# Peroxisomal 2,4-dienoyl-CoA reductase [(3E)-enoyl-CoA-producing] (At3g12800), Arabidopsis thaliana

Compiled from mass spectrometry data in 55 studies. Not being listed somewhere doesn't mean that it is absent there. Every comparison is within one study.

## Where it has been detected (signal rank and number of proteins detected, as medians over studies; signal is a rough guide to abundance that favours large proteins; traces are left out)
cultured cells [no. 510 of 3500 (3 studies, 450 to 1900)]
cell suspension culture [no. 600 of 4800 (1 study)]
dry seed [no. 670 of 2800 (1 study)]
root [no. 1000 of 5700 (6 studies, 640 to 1700)]
embryo [no. 700 of 1900 (1 study)]
seed [no. 660 of 1400 (3 studies, 560 to 660)]
rosette [no. 1100 of 3800 (3 studies, 930 to 1600)]
seedling [no. 1200 of 4200 (16 studies, middle half 1000 to 1500)]
shoot [no. 1300 of 4400 (5 studies, 770 to 2100)]
seedling (Arabidopsis thaliana with Actinacidiphila bryophytorum) [no. 960 of 2400 (1 study)]
leaf [no. 1100 of 2800 (9 studies, middle half 930 to 1200)]
seedling (Arabidopsis thaliana with Actinacidiphila cocklensis) [no. 1000 of 2400 (1 study)]
whole plant [no. 1500 of 4600 (5 studies, 970 to 4600)]
leaf epidermis [no. 2000 of 3700 (1 study)]
leaf epidermis (Arabidopsis thaliana with Fusarium graminearum) [no. 2500 of 3600 (1 study)]

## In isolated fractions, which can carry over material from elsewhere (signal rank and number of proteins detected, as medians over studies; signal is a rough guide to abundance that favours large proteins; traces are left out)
seed, monosomes [no. 370 of 6300 (1 study)]
inflorescence, nuclei-enriched extract [no. 380 of 3200 (1 study)]
seed, polysomes [no. 540 of 5300 (1 study)]
chloroplasts [no. 630 of 3700 (1 study)]

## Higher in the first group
Cvi-0 vs Col-0, imbibed seeds, monosomal fraction, in seeds of Arabidopsis thaliana accession Cvi-0 vs seeds of Arabidopsis thaliana accession Col-0: 1.9x (n=3)
Cvi-0 vs Col-0, imbibed seeds, polysomal fraction, in seeds of Arabidopsis thaliana accession Cvi-0 vs seeds of Arabidopsis thaliana accession Col-0: 2.7x (n=3)
rof1 rof2 double mutant vs wild type, both at 22 °C, in rof1 rof2 double mutant Arabidopsis thaliana seedlings vs wild-type Arabidopsis thaliana seedlings: 1.6x (n=3)
var1-1 mutant vs wild type, under cold stress at 12 °C, in whole Arabidopsis thaliana plants: 1.9x (n=3)
light-grown vs dark-grown, in Arabidopsis thaliana cell suspension cultures: 1.7x (n=4)

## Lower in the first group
10 mM KNO3 vs 1 mM KNO3, in nlp7 mutant, in roots of 11-day-old Arabidopsis thaliana seedlings: 1.6x (n=4)
10 mM KNO3 vs 1 mM KNO3, in anac mutant, in roots of 11-day-old Arabidopsis thaliana seedlings: 1.7x (n=3)
imbibed (48 h) vs after-ripened seeds, monosomal fraction, in seeds of Arabidopsis thaliana accession Cvi-0: 2.1x (n=3)

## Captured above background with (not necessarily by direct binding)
AtGRP7 RNA-bait pull-down vs empty beads, in pull-downs with beads from nucleoplasmic protein extract of Arabidopsis thaliana: 3x (n=4)
3HA-FBW2 pull-down vs Col-0 control, in anti-HA immunoprecipitates from Arabidopsis thaliana seedlings: quantified only in FBW2 bait (n=4)
3HA-FBW2 pull-down in ago1-27 mutant vs Col-0 control, in anti-HA immunoprecipitates from Arabidopsis thaliana seedlings: quantified only in FBW2 in ago1-27 (n=4)
GFP-FREE1 pull-down vs GFP alone, in anti-GFP pull-downs from Arabidopsis thaliana seedlings: quantified only in GFP-FREE1 (n=3)
AtGRP7 RNA bait pull-down vs empty beads, in AtGRP7 RNA-bait pull-downs from nuclear protein extract of Arabidopsis thaliana seedlings vs empty-bead pull-downs from nuclear protein extract of Arabidopsis thaliana seedlings: 23x (n=4)
pri-miR159a stem-loop RNA pull-down vs empty beads, in streptavidin bead pull-downs of nucleoplasmic extracts from aerial parts of 14-day-old Arabidopsis thaliana Col-0 plants: 13x (n=4)